== Drosophila melanogaster Dmel\CG3803, RE54691p [Q9W1F5] ==

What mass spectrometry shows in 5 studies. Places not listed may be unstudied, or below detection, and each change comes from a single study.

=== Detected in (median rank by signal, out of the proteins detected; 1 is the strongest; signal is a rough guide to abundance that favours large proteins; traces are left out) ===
* head [no. 2400 of 5100 (2 studies, 2100 to 2700)]
* prepupa [no. 3100 of 6900 (1 study)]
* larva [no. 2900 of 5000 (1 study)]

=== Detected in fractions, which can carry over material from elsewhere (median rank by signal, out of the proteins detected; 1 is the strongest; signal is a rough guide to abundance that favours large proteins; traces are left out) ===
* Kc167 cells, nucleus [no. 950 of 3600 (1 study)]

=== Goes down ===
* salm knockdown vs wild type, in indirect flight muscles of adult Drosophila melanogaster: 2.7× (n=2)

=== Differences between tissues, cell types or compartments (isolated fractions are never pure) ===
* jump muscle vs flight muscle, in Drosophila melanogaster: 6.8× lower (n=2)